**ATP5F1A, ATP synthase subunit alpha, Cavia porcellus**

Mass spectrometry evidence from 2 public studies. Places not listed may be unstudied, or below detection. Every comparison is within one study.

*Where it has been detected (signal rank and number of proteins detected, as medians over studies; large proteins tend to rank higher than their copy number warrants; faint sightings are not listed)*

* retina	#41 of 6600 (1 study)
* cochlea	#27 of 1300 (1 study)
* sclera	#99 of 6100 (1 study)
* choroid	#130 of 6700 (1 study)